suclg1.S – Succinate--CoA ligase, Xenopus laevis

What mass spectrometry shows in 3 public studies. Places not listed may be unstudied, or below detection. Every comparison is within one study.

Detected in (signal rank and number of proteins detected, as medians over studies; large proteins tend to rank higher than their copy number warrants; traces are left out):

- oocytes  no. 190 of 5100 (1 study)
- D11 blastomere  no. 160 of 430 (1 study)
- animal cap blastomeres  no. 400 of 740 (1 study)

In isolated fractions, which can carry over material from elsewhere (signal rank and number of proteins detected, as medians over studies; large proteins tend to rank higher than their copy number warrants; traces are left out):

- D11 blastomere, aspirated subcellular portion  no. 210 of 1200 (1 study)